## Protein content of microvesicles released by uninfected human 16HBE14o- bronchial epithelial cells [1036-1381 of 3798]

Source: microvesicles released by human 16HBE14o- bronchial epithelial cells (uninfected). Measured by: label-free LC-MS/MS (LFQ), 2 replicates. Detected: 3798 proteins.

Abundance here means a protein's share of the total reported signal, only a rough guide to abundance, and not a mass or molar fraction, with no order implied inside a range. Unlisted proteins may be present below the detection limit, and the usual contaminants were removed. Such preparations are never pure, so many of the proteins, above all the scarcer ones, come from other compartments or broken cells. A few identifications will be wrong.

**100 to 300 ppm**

| gene | annotated in |
| --- | --- |
| ABCD3 | peroxisome |
| ABHD16A | membrane |
| ACACA | cytoplasm and cytosol |
| ACAT1 | mitochondrion |
| ACAT2 | cytoplasm and cytosol |
| ACSF2 | mitochondrion |
| ADAM9 | cell membrane and secreted |
| ADAR | cytoplasm and nucleus |
| AGPS | peroxisome |
| AHSA1 | cytoplasm and cytosol |
| AIP | cytoplasm |
| AK1 | cytoplasm |
| ALG8 | endoplasmic reticulum |
| ANLN | nucleus and cytoplasm |
| ANP32A | nucleus and cytoplasm |
| ANXA6 | cytoplasm and melanosome |
| APEX1 | nucleus and nucleolus |
| APOL2 | cytoplasm |
| ARCN1 | cytoplasm and Golgi |
| ARPC5 | cytoplasm and cytoskeleton |
| ATP1B3 | apical cell membrane and basolateral cell membrane |
| ATP5MF | mitochondrion |
| ATP6V1A | cytoplasm and cytosol |
| BLM | nucleus |
| BRIX1 | nucleus and nucleolus |
| BST2 | Golgi and cell membrane |
| BTF3 | cytoplasm and nucleus |
| CAPRIN1 | cytoplasm and cytoplasmic ribonucleoprotein granule |
| CD151 | cell membrane |
| CD44 | cell membrane and cell projection |
| CD47 | cell membrane |
| CD63 | cell membrane and lysosome |
| CDH1 | cell junction and adherens junction |
| CDK7 | nucleus and cytoplasm |
| CERS2 | endoplasmic reticulum |
| CHCHD2/CHCHD2P9 | nucleus and mitochondrion |
| CHP1 | nucleus and cytoplasm |
| CLPB | mitochondrion |
| CLPTM1 | membrane |
| CLTA | cytoplasmic vesicle membrane and membrane |
| CMPK1 | nucleus and cytoplasm |
| CNN2 |  |
| COA3 | mitochondrion |
| COASY | cytoplasm and mitochondrion |
| COPE | cytoplasm and Golgi |
| COX7A2L | mitochondrion |
| CPSF6 | nucleus and nucleoplasm |
| CPT1A | mitochondrion |
| CRABP2 | cytoplasm and endoplasmic reticulum |
| CTNNA2 | cell membrane and cytoplasm |
| CTTN | cytoplasm and cytoskeleton |
| DBN1 | cytoplasm and cell projection |
| DDB1 | cytoplasm and nucleus |
| DDX18 | nucleus and nucleolus |
| DDX23 | nucleus and chromosome |
| DDX6 | cytoplasm and p-body |
| DIABLO | mitochondrion and cytoplasm |
| DIAPH1 | cell membrane and cell projection |
| DLAT | mitochondrion |
| DPM1 | endoplasmic reticulum |
| DPP4 | secreted and cell membrane |
| DSP | cell junction and desmosome |
| DYNC1I2 | cytoplasm and cytoskeleton |
| DYNLT1 | Golgi and cytoplasm |
| EBNA1BP2 | nucleus and nucleolus |
| EIF2AK2 | cytoplasm and nucleus |
| EIF3D | cytoplasm |
| EIF3F | cytoplasm |
| EIF3K | nucleus and cytoplasm |
| EIF3L | cytoplasm |
| EIF3M | cytoplasm |
| EIF4E | cytoplasm and p-body |
| EIF5B | cytoplasm |
| ELOVL1 | endoplasmic reticulum |
| EMC1 | endoplasmic reticulum |
| EMC2 | endoplasmic reticulum |
| EPHA2 | cell membrane and cell projection |
| EPHX1 | microsome membrane and endoplasmic reticulum |
| ERLIN1 | endoplasmic reticulum |
| ETF1 | cytoplasm |
| EXOC7 | cytoplasm and cytosol |
| FARSB | cytoplasm |
| FBXO2 | cytoplasm and microsome membrane |
| FKBP3 | nucleus |
| GAR1 | nucleus and nucleolus |
| GARS1 | cytoplasm and cell projection |
| GCLM |  |
| GFM1 | mitochondrion |
| GGH | secreted and extracellular space |
| GHITM | mitochondrion |
| GIPC1 | cytoplasm and membrane |
| GLS | mitochondrion and cytoplasm |
| GNPNAT1 | Golgi and endosome membrane |
| GOLM1 | Golgi |
| GRSF1 | mitochondrion and cytoplasm |
| GTF2I | cytoplasm and nucleus |
| GTPBP4 | nucleus and nucleolus |
| HAT1 | nucleus and mitochondrion |
| HIBADH | mitochondrion |
| HINT2 | mitochondrion |
| HMGCS1 | cytoplasm |
| HP1BP3 | nucleus and chromosome |
| HSD17B12 | endoplasmic reticulum |
| HSPA4 | cytoplasm |
| IFIT2 | cytoplasm and endoplasmic reticulum |
| IGF2BP2 | nucleus and cytoplasm |
| IGF2BP3 | nucleus and cytoplasm |
| IL18 | cytoplasm and cytosol |
| ILF3 | nucleus and nucleolus |
| IPO7 | cytoplasm and nucleus |
| ITGB4 | cell membrane and cell junction |
| ITPA | cytoplasm |
| IVD | mitochondrion |
| KIF11 | cytoplasm and cytoskeleton |
| KIF14 | nucleus and cytoplasm |
| KIF2C | cytoplasm and cytoskeleton |
| KIF5B | cytoplasm and cytoskeleton |
| KPNA3 | cytoplasm and nucleus |
| KPNA4 | cytoplasm and nucleus |
| LAMB3 | secreted and extracellular space |
| LAMTOR1 | lysosome and late endosome membrane |
| LARS1 | cytoplasm |
| LIG1 | nucleus |
| LMF2 | endoplasmic reticulum |
| MAGOHB | nucleus |
| MAGT1 | cell membrane and endoplasmic reticulum |
| MARCKSL1 | cytoplasm and cytoskeleton |
| MCCC2 | mitochondrion |
| MCTS1/MCTS2 | cytoplasm |
| MESD | endoplasmic reticulum |
| MOGS | endoplasmic reticulum |
| MRPL1 | mitochondrion |
| MRPL11 | mitochondrion |
| MRPL15 | mitochondrion |
| MRPL27 | mitochondrion |
| MRPL38 | mitochondrion |
| MRPL39 | mitochondrion |
| MRPL4 | mitochondrion |
| MRPL49 | mitochondrion |
| MRPS17 | mitochondrion |
| MSH2 | nucleus and chromosome |
| MSMO1 | endoplasmic reticulum |
| MT-ATP8 | mitochondrion |
| MTCH1 | mitochondrion |
| MTDH | endoplasmic reticulum and nucleus |
| MTHFD1L | mitochondrion |
| MTHFD2 | mitochondrion |
| MYH10 | cell projection and lamellipodium |
| MYO1E | cytoplasm and cytoskeleton |
| NAPA | cell membrane |
| NASP | cytoplasm and nucleus |
| NCAPD2 | nucleus and cytoplasm |
| NCAPH | nucleus and cytoplasm |
| NCBP1 | nucleus and cytoplasm |
| NDUFA10 | mitochondrion |
| NDUFA12 | mitochondrion |
| NDUFA13 | mitochondrion and nucleus |
| NDUFA9 | mitochondrion |
| NDUFAF2 | mitochondrion |
| NDUFB3 | mitochondrion |
| NDUFB4 | mitochondrion |
| NDUFS3 | mitochondrion |
| NDUFS4 | mitochondrion |
| NDUFS6 | mitochondrion |
| NDUFV2 | mitochondrion |
| NIPSNAP1 | mitochondrion |
| NIPSNAP2 | mitochondrion |
| NMT1 | cytoplasm and cytosol |
| NOL11 | nucleus and nucleolus |
| NUDCD1 | cytoplasm and nucleus |
| NUMA1 | nucleus and nucleoplasm |
| NUTF2 | cytoplasm and cytosol |
| OPA1 | mitochondrion |
| ORMDL2/ORMDL1 | endoplasmic reticulum |
| OXCT1 | mitochondrion |
| P4HA1 | endoplasmic reticulum |
| PABPN1 | nucleus and cytoplasm |
| PAFAH1B2 | cytoplasm |
| PAK2 | cytoplasm and nucleus |
| PDLIM7 | cytoplasm and cytoskeleton |
| PES1 | nucleus and nucleolus |
| PGRMC2 | membrane and nucleus |
| PHF5A | nucleus |
| PIP4K2C | endoplasmic reticulum and cytoplasm |
| PIR | nucleus and cytoplasm |
| PITRM1 | mitochondrion |
| PLOD2 | rough endoplasmic reticulum membrane |
| PMPCB | mitochondrion |
| PNPT1 | cytoplasm and mitochondrion |
| POR | endoplasmic reticulum |
| PRKCI | cytoplasm and membrane |
| PRMT5 | cytoplasm and nucleus |
| PRPF40A | nucleus |
| PRPS1 |  |
| PSMA2 | cytoplasm and nucleus |
| PSMB1 | cytoplasm and nucleus |
| PSMB2 | cytoplasm and nucleus |
| PSMB4 | cytoplasm and nucleus |
| PSMD5 |  |
| PSPC1 | nucleus and nucleolus |
| PTGES2 | Golgi and cytoplasm |
| PUF60 | nucleus |
| PUM1 | cytoplasm and p-body |
| PYCR2 | cytoplasm and mitochondrion |
| PYGL | cytoplasm and cytosol |
| QARS1 | cytoplasm and cytosol |
| RAB13 | cell membrane and cytoplasmic vesicle membrane |
| RAB22A | endosome membrane and cell membrane |
| RAD50 | nucleus and chromosome |
| RAE1 | cytoplasm and nucleus |
| RALA | cell membrane and cleavage furrow |
| RANBP2 | nucleus and nuclear pore complex |
| RAP2B/RAP2A | recycling endosome membrane |
| RBM25 | nucleus and cytoplasm |
| RBX1 | cytoplasm and nucleus |
| RCN1 | endoplasmic reticulum |
| RECQL | nucleus |
| REEP5 | endoplasmic reticulum and sarcoplasmic reticulum membrane |
| RELA | nucleus and cytoplasm |
| RFC2 | nucleus |
| RFC3 | nucleus |
| RFC4 | nucleus |
| RFC5 | nucleus |
| RHEB | endomembrane system and lysosome |
| RNPS1 | nucleus and cytoplasm |
| RPRD1B | nucleus |
| RRP1 | nucleus and nucleolus |
| S100A13 | cytoplasm and secreted |
| SAMM50 | mitochondrion and cytoplasm |
| SAR1B | endoplasmic reticulum and Golgi |
| SARS2 | mitochondrion |
| SCAMP3 | membrane |
| SCYL1 | cytoplasm and cytoskeleton |
| SEC62 | endoplasmic reticulum |
| SERPINB2 | cytoplasm and secreted |
| SERPINE1 | secreted |
| SF3A3 | nucleus |
| SF3B2 | nucleus |
| SF3B5 | nucleus |
| SH3BGRL3 | cytoplasm and cytosol |
| SH3KBP1 | cytoplasm and cytoskeleton |
| SKP1 |  |
| SLC16A1 | cell membrane and basolateral cell membrane |
| SLC16A3 | cell membrane and basolateral cell membrane |
| SLC30A7 | Golgi and cytoplasmic vesicle |
| SLC35E1 | membrane |
| SLC44A2 | cell membrane and mitochondrion |
| SLFN11 | nucleus and chromosome |
| SMC2 | nucleus and cytoplasm |
| SNRNP40 | nucleus |
| SNRPA1 | nucleus |
| SNX1 | endosome membrane and Golgi |
| SOAT1 | endoplasmic reticulum |
| SORD | mitochondrion and cell projection |
| SPINT2 | cell membrane and cytoplasm |
| SPTAN1 | cytoplasm and cytoskeleton |
| SPTBN1 | cytoplasm and cytoskeleton |
| SQSTM1 | cytoplasmic vesicle and autophagosome |
| SRI | cytoplasm and sarcoplasmic reticulum membrane |
| SRRM2 | nucleus |
| SRSF11 | nucleus |
| SRSF5 | nucleus |
| STAT3 | cytoplasm and nucleus |
| STAU1 | cytoplasm and rough endoplasmic reticulum |
| STK24 | cytoplasm and nucleus |
| STT3B | endoplasmic reticulum |
| SUCLG2 | mitochondrion |
| SUMO2/SUMO4/SUMO3 | nucleus and pml body |
| SUPT5H | nucleus |
| SYPL1 |  |
| TACO1 | mitochondrion |
| TAP1 | endoplasmic reticulum |
| TAP2 | endoplasmic reticulum |
| TCEA1 | nucleus |
| TIMM10 | mitochondrion |
| TIMM50 | mitochondrion and nucleus |
| TIMM9 | mitochondrion |
| TJP1 | cell membrane and cell junction |
| TMEM43 | endoplasmic reticulum and nucleus |
| TMX2 | endoplasmic reticulum and mitochondrion |
| TOMM70 | mitochondrion |
| TRIM25 | cytoplasm and stress granule |
| TRMT10C | mitochondrion |
| TSTD1 | cytoplasm and perinuclear region |
| TXNDC17 | cytoplasm |
| UBE2D1/UBE2D4 | cytoplasm |
| UBE2L6 |  |
| UBE2V1 | nucleus |
| UCHL5 | cytoplasm and nucleus |
| UGDH |  |
| UMPS |  |
| UPP1 |  |
| USO1 | cytoplasm and cytosol |
| VAMP3 | early endosome membrane and recycling endosome membrane |
| VAMP8 | lysosome and early endosome membrane |
| VAT1 | cytoplasm and mitochondrion |
| VMP1 | endoplasmic reticulum and cell membrane |
| WDR43 | nucleus and nucleolus |
| WDR77 | nucleus and cytoplasm |
| YTHDF1 | cytoplasm and p-body |
| YWHAH |  |
| ZNF207 | nucleus and chromosome |
| ZYX | cytoplasm and cytoskeleton |

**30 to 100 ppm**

| gene name | annotated in |
| --- | --- |
| ABHD10 | mitochondrion |
| ACOT13 | cytoplasm and cytosol |
| AIMP2 | cytoplasm and cytosol |
| AK3 | mitochondrion |
| AKR1B1 | cytoplasm |
| ANP32B | nucleus and cytoplasm |
| AP2A1 | cell membrane and membrane |
| BOP1 | nucleus and nucleolus |
| CHD4 | nucleus and cytoplasm |
| CNP | membrane and melanosome |
| COPZ1 | cytoplasm and Golgi |
| DBI | endoplasmic reticulum and Golgi |
| DCXR | membrane |
| EDF1 | cytoplasm and nucleus |
| EMG1 | nucleus and nucleolus |
| FAM98B | nucleus and cytoplasm |
| GALE |  |
| GLRX5 | mitochondrion |
| GPRC5A | cell membrane and cytoplasmic vesicle membrane |
| GRWD1 | nucleus and nucleolus |
| H0YC42 |  |
| IPO5 | cytoplasm and nucleus |
| KIF20A | Golgi and cytoplasm |
| KRAS | cell membrane and endomembrane system |
| LEMD2 | nucleus and cytoplasm |
| MFAP1 | nucleus |
| MLKL | cytoplasm and cell membrane |
| MRPL37 | mitochondrion |
| NDUFS5 | mitochondrion |
| NDUFS8 | mitochondrion |
| NHP2 | nucleus and nucleolus |
| NUP205 | nucleus and nuclear pore complex |
| PDXDC1 |  |
| PLAA | nucleus and cytoplasm |
| PML | nucleus and nucleoplasm |
| PSMB5 | cytoplasm and nucleus |
| PTPN11 | cytoplasm and nucleus |
| PXN | cytoplasm and cytoskeleton |
| RAB5B | cell membrane and early endosome membrane |
| SAMHD1 | nucleus and chromosome |
| SLC1A5 | cell membrane and melanosome |
| TBL3 | nucleus and nucleolus |
| XPO7 | cytoplasm and nucleus |